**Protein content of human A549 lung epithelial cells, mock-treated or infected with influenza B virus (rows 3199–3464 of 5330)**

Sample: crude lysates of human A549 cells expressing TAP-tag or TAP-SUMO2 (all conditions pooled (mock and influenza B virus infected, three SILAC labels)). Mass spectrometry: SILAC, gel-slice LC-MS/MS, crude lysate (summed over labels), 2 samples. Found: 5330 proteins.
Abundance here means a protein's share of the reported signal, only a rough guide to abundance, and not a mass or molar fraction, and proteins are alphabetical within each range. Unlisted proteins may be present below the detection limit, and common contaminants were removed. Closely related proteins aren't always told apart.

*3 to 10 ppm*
gene_name	description
ABRAXAS2	BRISC complex subunit Abraxas 2
ABTB3	Ankyrin repeat- and BTB/POZ domain-containing protein 3
ACSL1	Long-chain-fatty-acid--CoA ligase 1
ACTR1B	Beta-centractin
ACY1	Aminoacylase-1
AKAP9	A-kinase anchor protein 9
ALG2	Alpha-1,3/1,6-mannosyltransferase ALG2
ANPEP	Aminopeptidase N
AP1G2	AP-1 complex subunit gamma-like 2
AP2S1	AP-2 complex subunit sigma
APPL1	DCC-interacting protein 13-alpha
ARAF	Serine/threonine-protein kinase A-Raf
ARHGEF7	Rho guanine nucleotide exchange factor 7
ARMC10	Armadillo repeat-containing protein 10
ASAP1	Arf-GAP with SH3 domain, ANK repeat and PH domain-containing protein 1
BACC1	BPTF-associated chromatin complex component 1
BAZ2A	Bromodomain adjacent to zinc finger domain protein 2A
BCAM	Basal cell adhesion molecule
BCKDHA	2-oxoisovalerate dehydrogenase subunit alpha, mitochondrial
BCL2L13	Bcl-2-like protein 13
BDH2	Dehydrogenase/reductase SDR family member 6
BLM	RecQ-like DNA helicase BLM
BLOC1S2	Biogenesis of lysosome-related organelles complex 1 subunit 2
BPNT2	Golgi-resident adenosine 3',5'-bisphosphate 3'-phosphatase
BRD4	Bromodomain-containing protein 4
C11orf98	Uncharacterized protein C11orf98
C17orf75	Protein Njmu-R1
CACNA2D1	Voltage-dependent calcium channel subunit alpha-2/delta-1
CADM1	Cell adhesion molecule 1
CAMK2G	Calcium/calmodulin-dependent protein kinase type II subunit gamma
CASP6	Caspase-6
CAVIN2	Caveolae-associated protein 2
CBFB	Core-binding factor subunit beta
CBX8	Chromobox protein homolog 8
CCDC51	Mitochondrial potassium channel
CCNH	Cyclin-H
CCNK	Cyclin-K
CD151	CD151 antigen
CDC16	Cell division cycle protein 16 homolog
CENPB	Major centromere autoantigen B
CERT1	Ceramide transfer protein
CHCHD4	Mitochondrial intermembrane space import and assembly protein 40
CHD8	Chromodomain-helicase-DNA-binding protein 8
CIAO2A	Cytosolic iron-sulfur assembly component 2A
CLIP2	CAP-Gly domain-containing linker protein 2
CNOT10	CCR4-NOT transcription complex subunit 10
COL18A1	Collagen alpha-1(XVIII) chain
COMMD10	COMM domain-containing protein 10
COMMD7	COMM domain-containing protein 7
COQ6	Ubiquinone biosynthesis monooxygenase COQ6, mitochondrial
CPT2	Carnitine O-palmitoyltransferase 2, mitochondrial
CRADD	Death domain-containing protein CRADD
CTSC	Dipeptidyl peptidase 1
CTTNBP2NL	CTTNBP2 N-terminal-like protein
CUTC	Copper homeostasis protein cutC homolog
CUX1	Homeobox protein cut-like 1
CXorf38	Uncharacterized protein CXorf38
DAPK1	Death-associated protein kinase 1
DCTN5	Dynactin subunit 5
DCTN6	Dynactin subunit 6
DDX51	ATP-dependent RNA helicase DDX51
DENND10/DENND10P1	DENN domain-containing protein 10
DHTKD1	2-oxoadipate dehydrogenase complex component E1
DNAJC3	DnaJ homolog subfamily C member 3
DNTTIP2	Deoxynucleotidyltransferase terminal-interacting protein 2
DPF2	Zinc finger protein ubi-d4
DYNC2H1	Cytoplasmic dynein 2 heavy chain 1
ECI2	Enoyl-CoA delta isomerase 2
EIF2D	Eukaryotic translation initiation factor 2D
EMC4	ER membrane protein complex subunit 4
EPPK1	Epiplakin
EPS15L1	Epidermal growth factor receptor substrate 15-like 1
ERGIC2	Endoplasmic reticulum-Golgi intermediate compartment protein 2
ERGIC3	Endoplasmic reticulum-Golgi intermediate compartment protein 3
ERI1	3'-5' exoribonuclease 1
ERI3	ERI1 exoribonuclease 3
EXOC1	Exocyst complex component 1
FAF1	FAS-associated factor 1
FKBP5	Peptidyl-prolyl cis-trans isomerase FKBP5
FMR1	Fragile X messenger ribonucleoprotein 1
FN1	Fibronectin
FNDC3A	Fibronectin type-III domain-containing protein 3A
FTSJ1	tRNA (cytidine(32)/guanosine(34)-2'-O)-methyltransferase
GATAD2B	Transcriptional repressor p66-beta
GGCX	Vitamin K-dependent gamma-carboxylase
GINS1	DNA replication complex GINS protein PSF1
GLDC	Glycine dehydrogenase (decarboxylating), mitochondrial
GLTP	Glycolipid transfer protein
GPATCH1	G patch domain-containing protein 1
GPRIN3	G protein-regulated inducer of neurite outgrowth 3
GPX1	Glutathione peroxidase 1
GPX2	Glutathione peroxidase 2
GSDMD	Gasdermin-D
HDHD3	Haloacid dehalogenase-like hydrolase domain-containing protein 3
HMGCL	Hydroxymethylglutaryl-CoA lyase, mitochondrial
HSD17B8	(3R)-3-hydroxyacyl-CoA dehydrogenase
HTRA2	Serine protease HTRA2, mitochondrial
IGSF3	Immunoglobulin superfamily member 3
IMPA2	Inositol monophosphatase 2
INTS2	Integrator complex subunit 2
IRS1	Insulin receptor substrate 1
ITPK1	Inositol-tetrakisphosphate 1-kinase
ITPRID2	Protein ITPRID2
IVNS1ABP	Influenza virus NS1A-binding protein
JMJD6	Bifunctional arginine demethylase and lysyl-hydroxylase JMJD6
KDM5A	Lysine-specific demethylase 5A
KIF1B	Kinesin-like protein KIF1B
KMT2A	Histone-lysine N-methyltransferase 2A
LAGE3	EKC/KEOPS complex subunit LAGE3
LDAH	Lipid droplet-associated hydrolase
LMAN2L	VIP36-like protein
LRRC20	Leucine-rich repeat-containing protein 20
LRRC41	Leucine-rich repeat-containing protein 41
LRRC8A	Volume-regulated anion channel subunit LRRC8A
LRRFIP2	Leucine-rich repeat flightless-interacting protein 2
LRWD1	Leucine-rich repeat and WD repeat-containing protein 1
LSM4	U6 snRNA-associated Sm-like protein LSm4
MAP2K3	Dual specificity mitogen-activated protein kinase kinase 3
MAPRE3	Microtubule-associated protein RP/EB family member 3
MBD3	Methyl-CpG-binding domain protein 3
MCM3AP	Germinal-center associated nuclear protein
MDP1	Magnesium-dependent phosphatase 1
MED14	Mediator of RNA polymerase II transcription subunit 14
MFSD10	Major facilitator superfamily domain-containing protein 10
MIA2	Melanoma inhibitory activity protein 2
MICAL2	[F-actin]-monooxygenase MICAL2
MICU2	Calcium uptake protein 2, mitochondrial
MIX23	Protein MIX23
MLF2	Myeloid leukemia factor 2
MORF4L1	Mortality factor 4-like protein 1
MPI	Mannose-6-phosphate isomerase
MRPL30	Large ribosomal subunit protein uL30m
MRPL48	Large ribosomal subunit protein mL48
MRPS15	Small ribosomal subunit protein uS15m
MSI2	RNA-binding protein Musashi homolog 2
MT-CO1	Cytochrome c oxidase subunit 1
MT-CYB	Cytochrome b
MT-ND4	NADH-ubiquinone oxidoreductase chain 4
MTCH1	Mitochondrial carrier homolog 1
MTMR10	Myotubularin-related protein 10
MYD88	Myeloid differentiation primary response protein MyD88
MYO10	Unconventional myosin-X
MYO19	Unconventional myosin-XIX
NCBP2	Nuclear cap-binding protein subunit 2
NCOR1	Nuclear receptor corepressor 1
NDUFAF3	NADH dehydrogenase [ubiquinone] 1 alpha subcomplex assembly factor 3
NDUFB8	NADH dehydrogenase [ubiquinone] 1 beta subcomplex subunit 8, mitochondrial
NIPBL	Nipped-B-like protein
NOM1	Nucleolar MIF4G domain-containing protein 1
NPEPL1	Probable aminopeptidase NPEPL1
NR0B1	Nuclear receptor subfamily 0 group B member 1
NUB1	NEDD8 ultimate buster 1
NUBPL	Iron-sulfur cluster transfer protein NUBPL
OPA3	Optic atrophy 3 protein
ORMDL2	ORM1-like protein 2
PAAF1	Proteasomal ATPase-associated factor 1
PAK1IP1	p21-activated protein kinase-interacting protein 1
PALM2AKAP2	PALM2-AKAP2 fusion protein
PARG	Poly(ADP-ribose) glycohydrolase
PARP9	Protein mono-ADP-ribosyltransferase PARP9
PDZD11	PDZ domain-containing protein 11
PHACTR4	Phosphatase and actin regulator 4
PIGK	GPI-anchor transamidase
PITHD1	PITH domain-containing protein 1
PLAAT3	Phospholipase A and acyltransferase 3
PLCB4	1-phosphatidylinositol 4,5-bisphosphate phosphodiesterase beta-4
PLD3	5'-3' exonuclease PLD3
PMF1	Polyamine-modulated factor 1
POLR2D	DNA-directed RNA polymerase II subunit RPB4
POLR3A	DNA-directed RNA polymerase III subunit RPC1
POM121C/POM121	Nuclear envelope pore membrane protein POM 121C
PRAG1	Inactive tyrosine-protein kinase PRAG1
PRKCI	Protein kinase C iota type
PSMB10	Proteasome subunit beta type-10
PTGR2	Prostaglandin reductase 2
RAB22A	Ras-related protein Rab-22A
RAB3B	Ras-related protein Rab-3B
RAB8B	Ras-related protein Rab-8B
RABGGTB	Geranylgeranyl transferase type-2 subunit beta
RAD23A	UV excision repair protein RAD23 homolog A
RAP2C/RAP2A	Ras-related protein Rap-2c
RAPH1	Ras-associated and pleckstrin homology domains-containing protein 1
RBBP5	Retinoblastoma-binding protein 5
RBBP6	E3 ubiquitin-protein ligase RBBP6
RBM34	RNA-binding protein 34
RBM7	RNA-binding protein 7
RCC1L	RCC1-like G exchanging factor-like protein
REEP4	Receptor expression-enhancing protein 4
RGPD3/RGPD4	RanBP2-like and GRIP domain-containing protein 3
RGS10	Regulator of G-protein signaling 10
RIOX2	Ribosomal oxygenase 2
RNASEH2B	Ribonuclease H2 subunit B
RNF114	E3 ubiquitin-protein ligase RNF114
RNF14	E3 ubiquitin-protein ligase RNF14
RNF31	E3 ubiquitin-protein ligase RNF31
RNMT	mRNA cap guanine-N(7) methyltransferase
RPIA	Ribose-5-phosphate isomerase
RPP38	Ribonuclease P protein subunit p38
RPS12	Small ribosomal subunit protein eS12
RRAS2	Ras-related protein R-Ras2
RREB1	Ras-responsive element-binding protein 1
RRP15	RRP15-like protein
RRP7A	Ribosomal RNA-processing protein 7 homolog A
SACS	Sacsin
SCAF1	Splicing factor, arginine/serine-rich 19
SDF2L1	Stromal cell-derived factor 2-like protein 1
SFSWAP	Splicing factor, suppressor of white-apricot homolog
SHANK2	SH3 and multiple ankyrin repeat domains protein 2
SIRT3	NAD-dependent protein deacetylase sirtuin-3, mitochondrial
SLC26A2	Sulfate transporter
SLF1	SMC5-SMC6 complex localization factor protein 1
SMAP	Small acidic protein
SMAP1	Stromal membrane-associated protein 1
SMG6	Telomerase-binding protein EST1A
SMG9	Nonsense-mediated mRNA decay factor SMG9
SNRPC	U1 small nuclear ribonucleoprotein C
SORBS3	Vinexin
SPATS2	Spermatogenesis-associated serine-rich protein 2
SPC25	Kinetochore protein Spc25
SPEN	Msx2-interacting protein
SRBD1	S1 RNA-binding domain-containing protein 1
SREK1	Splicing regulatory glutamine/lysine-rich protein 1
SRGAP1	SLIT-ROBO Rho GTPase-activating protein 1
SRR	Serine racemase
STAMBPL1	AMSH-like protease
SUN1	SUN domain-containing protein 1
SUPV3L1	ATP-dependent RNA helicase SUPV3L1, mitochondrial
SUZ12	Polycomb protein SUZ12
TAF3	Transcription initiation factor TFIID subunit 3
TAP2	Antigen peptide transporter 2
TBC1D13	TBC1 domain family member 13
TDRD7	Tudor domain-containing protein 7
TGOLN2	Trans-Golgi network integral membrane protein 2
THOC1	THO complex subunit 1
THOC7	THO complex subunit 7
TIMM17A	Mitochondrial import inner membrane translocase subunit Tim17-A
TMED1	Transmembrane emp24 domain-containing protein 1
TMED3	Transmembrane emp24 domain-containing protein 3
TMEM209	Transmembrane protein 209
TMEM38B	Trimeric intracellular cation channel type B
TMUB1	Transmembrane and ubiquitin-like domain-containing protein 1
TPPP3	Tubulin polymerization-promoting protein family member 3
TRAF2	TNF receptor-associated factor 2
TRAPPC11	Trafficking protein particle complex subunit 11
TRIP10	Cdc42-interacting protein 4
TRMT5	tRNA (guanine(37)-N(1))-methyltransferase
TRUB1	Pseudouridylate synthase TRUB1
TTC9C	Tetratricopeptide repeat protein 9C
UBE2G2	Ubiquitin-conjugating enzyme E2 G2
UBE2V2	Ubiquitin-conjugating enzyme E2 variant 2
UEVLD	Ubiquitin-conjugating enzyme E2 variant 3
UPF2	Regulator of nonsense transcripts 2
URI1	Unconventional prefoldin RPB5 interactor 1
USE1	Vesicle transport protein USE1
USP22	Ubiquitin carboxyl-terminal hydrolase 22
USP54	Ubiquitin carboxyl-terminal hydrolase 54
VMA12	Vacuolar ATPase assembly protein VMA12
VPS26C	Vacuolar protein sorting-associated protein 26C
VPS33B	Vacuolar protein sorting-associated protein 33B
VPS37B	Vacuolar protein sorting-associated protein 37B
WDR74	WD repeat-containing protein 74
YIF1A	Protein YIF1A
YIF1B	Protein YIF1B
ZNF428	Zinc finger protein 428
ZNF574	Zinc finger protein 574
ZNF598	E3 ubiquitin-protein ligase ZNF598